**Protein content of untreated Pseudomonas aeruginosa PAO1 cells grown in LB**

The reference laboratory strain Pseudomonas aeruginosa PAO1 was grown in Luria Bertani broth to mid-exponential phase and then kept for a further three hours without additions. These untreated cultures were the controls for cells exposed to Esc(1-21)-1c, a frog-skin antimicrobial peptide. Whole cells were lysed with detergent, lysozyme and sonication, and the soluble protein was digested and analysed.

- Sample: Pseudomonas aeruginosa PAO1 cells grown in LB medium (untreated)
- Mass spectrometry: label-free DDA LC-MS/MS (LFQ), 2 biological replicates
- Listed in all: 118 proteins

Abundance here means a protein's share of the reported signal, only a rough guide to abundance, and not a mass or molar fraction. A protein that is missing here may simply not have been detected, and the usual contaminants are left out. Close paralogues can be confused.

gene name,protein,abundance (%),detected in
groEL,Chaperonin GroEL,10,2/2
fliC,B-type flagellin,6.4,2/2
rplO,Large ribosomal subunit protein uL15,5.7,2/2
rpmC,Large ribosomal subunit protein uL29,4.4,2/2
oprF,Outer membrane porin F,3.2,2/2
rpsR,Small ribosomal subunit protein bS18,2.8,2/2
oprI,Major outer membrane lipoprotein,2.6,2/2
tuf1,Elongation factor Tu,2.6,2/2
rpsE,Small ribosomal subunit protein uS5,2.5,2/2
rpsD,Small ribosomal subunit protein uS4,2.4,2/2
rplA,Large ribosomal subunit protein uL1,2.3,2/2
rplF,Large ribosomal subunit protein uL6,2.2,2/2
rpsQ,Small ribosomal subunit protein uS17,2.1,2/2
rplC,Large ribosomal subunit protein uL3,1.9,2/2
rpmF,Large ribosomal subunit protein bL32,1.9,2/2
dnaK,Chaperone protein DnaK,1.8,2/2
rpmE,Large ribosomal subunit protein bL31,1.7,2/2
rplX,Large ribosomal subunit protein uL24,1.6,2/2
rplI,Large ribosomal subunit protein bL9,1.6,2/2
arcB,"Ornithine carbamoyltransferase, catabolic",1.6,2/2
rpsN,Small ribosomal subunit protein uS14,1.5,2/2
rpmB,Large ribosomal subunit protein bL28,1.5,2/2
sucB,Dihydrolipoyllysine-residue succinyltransferase component of 2-oxoglutarate dehydrogenase complex,1.4,2/2
hupB,DNA-binding protein HU-beta,1.4,2/2
rpmD,Large ribosomal subunit protein uL30,1.3,2/2
atpA,ATP synthase subunit alpha,1.3,2/2
rplL,Large ribosomal subunit protein bL12,1.2,2/2
rpsM,Small ribosomal subunit protein uS13,1.2,2/2
rplW,Large ribosomal subunit protein uL23,1.2,2/2
arcA,Arginine deiminase,1.1,2/2
rpsH,Small ribosomal subunit protein uS8,1.1,2/2
rpsA,Small ribosomal subunit protein bS1,1.1,2/2
rplM,Large ribosomal subunit protein uL13,1,2/2
rpmG,Large ribosomal subunit protein bL33,1,2/2
rpoB,DNA-directed RNA polymerase subunit beta,1,2/2
rplS,Large ribosomal subunit protein bL19,0.95,2/2
rpmA,Large ribosomal subunit protein bL27,0.9,2/2
rpsT,Small ribosomal subunit protein bS20,0.9,2/2
rpoC,DNA-directed RNA polymerase subunit beta',0.87,2/2
fusA,Elongation factor G 1,0.87,2/2
rpsI,Small ribosomal subunit protein uS9,0.86,2/2
pilA,Type IV major pilin protein PilA,0.75,2/2
tig,Trigger factor,0.7,2/2
arcC,Carbamate kinase,0.61,2/2
ppk2,GDP-polyphosphate phosphotransferase,0.56,2/2
rpsB,Small ribosomal subunit protein uS2,0.56,2/2
atpF,ATP synthase subunit b,0.53,2/2
aceE,Pyruvate dehydrogenase E1 component,0.46,2/2
aceF,Dihydrolipoyllysine-residue acetyltransferase component of pyruvate dehydrogenase complex,0.44,2/2
sucC,Succinate--CoA ligase [ADP-forming] subunit beta,0.44,2/2
tsf,Elongation factor Ts,0.43,2/2
rplY,Large ribosomal subunit protein bL25,0.43,2/2
pal,Peptidoglycan-associated lipoprotein,0.39,2/2
rpsF,Small ribosomal subunit protein bS6,0.37,2/2
rplP,Large ribosomal subunit protein uL16,0.33,2/2
fimV,Motility hub protein FimV,0.33,2/2
rpsC,Small ribosomal subunit protein uS3,0.32,2/2
sucD,Succinate--CoA ligase [ADP-forming] subunit alpha,0.31,2/2
accC,Biotin carboxylase,0.28,2/2
infC,Translation initiation factor IF-3,0.28,2/2
lpdG,Dihydrolipoyl dehydrogenase,0.27,2/2
acnB,Aconitate hydratase B,0.26,2/2
PA3647,Skp-like protein,0.26,2/2
sutA,Transcriptional regulator SutA,0.25,2/2
trxA,Thioredoxin,0.25,2/2
ahpC,Alkyl hydroperoxide reductase C,0.24,2/2
rplD,Large ribosomal subunit protein uL4,0.24,1/2
algP,Transcriptional regulatory protein AlgP,0.22,2/2
rpsO,Small ribosomal subunit protein uS15,0.21,2/2
clpB,Chaperone protein ClpB,0.21,2/2
etfB,Electron transfer flavoprotein subunit beta,0.2,2/2
atpC,ATP synthase epsilon chain,0.2,2/2
ftsZ,Cell division protein FtsZ,0.19,2/2
fabG,3-oxoacyl-[acyl-carrier-protein] reductase FabG,0.17,2/2
katA,Catalase A,0.17,2/2
mexA,Multidrug resistance protein MexA,0.16,2/2
adk,Adenylate kinase,0.15,2/2
efp,Elongation factor P,0.15,1/2
PA4489,Alpha-2-macroglobulin homolog,0.11,2/2
atpH,ATP synthase subunit delta,0.11,1/2
grpE,Protein GrpE,0.11,1/2
gap2,Glyceraldehyde-3-phosphate dehydrogenase-like protein,0.11,2/2
rplT,Large ribosomal subunit protein bL20,0.1,2/2
nirS,Nitrite reductase,0.092,1/2
pnp,Polyribonucleotide nucleotidyltransferase,0.087,1/2
carB,Carbamoyl phosphate synthase large chain,0.084,1/2
secB,Protein-export protein SecB,0.083,1/2
rpoD,RNA polymerase sigma factor RpoD,0.082,2/2
greA,Transcription elongation factor GreA,0.081,1/2
pctB,Methyl-accepting chemotaxis protein PctB,0.081,2/2
lpxC,UDP-3-O-acyl-N-acetylglucosamine deacetylase,0.071,1/2
oprM,Outer membrane protein OprM,0.063,1/2
braC,"Leucine-, isoleucine-, valine-, threonine-, and alanine-binding protein",0.061,1/2
PA0329,UPF0339 protein PA0329,0.061,2/2
glyA3,Serine hydroxymethyltransferase 3,0.06,1/2
recA,Protein RecA,0.059,1/2
ndk,Nucleoside diphosphate kinase,0.059,1/2
rho,Transcription termination factor Rho,0.058,1/2
ppk,Polyphosphate kinase,0.054,1/2
pyrG,CTP synthase,0.052,1/2
glyS,Glycine--tRNA ligase beta subunit,0.052,1/2
dnaJ,Chaperone protein DnaJ,0.05,1/2
icd,Isocitrate dehydrogenase [NADP],0.05,1/2
ilvC,Ketol-acid reductoisomerase (NADP(+)),0.05,1/2
tpx,Thiol peroxidase,0.05,1/2
prs,Ribose-phosphate pyrophosphokinase,0.049,1/2
fadB,Fatty acid oxidation complex subunit alpha,0.041,1/2
oprD,Porin D,0.04,1/2
edd,Phosphogluconate dehydratase,0.039,1/2
ccpA,Cytochrome c551 peroxidase,0.037,1/2
infB,Translation initiation factor IF-2,0.037,1/2
gdhB,NAD-specific glutamate dehydrogenase,0.034,1/2
glnS,Glutamine--tRNA ligase,0.034,1/2
fba,Fructose-bisphosphate aldolase,0.031,1/2
fliD,B-type flagellar hook-associated protein 2,0.031,1/2
ansB,Glutaminase-asparaginase,0.029,1/2
fabY,Beta-ketoacyl-[acyl-carrier-protein] synthase FabY,0.018,1/2
PA5148,Probable Fe(2+)-trafficking protein,0.0059,1/2

The top of the list is dominated by the translation machinery (many ribosomal proteins, elongation factors Tu and G), the chaperones GroEL and DnaK, flagellin and the abundant outer-membrane proteins OprF and OprI, as expected for a growing Gram-negative bacterium. All three enzymes of the arginine deiminase pathway (ArcA, ArcB, ArcC) rank fairly high; this pathway is typically induced when dense cultures become oxygen-limited. The list holds only proteins that passed strict filters, so absence from it does not mean a protein went undetected; the study did quantify the MexAB-OprM efflux pump components in these cells.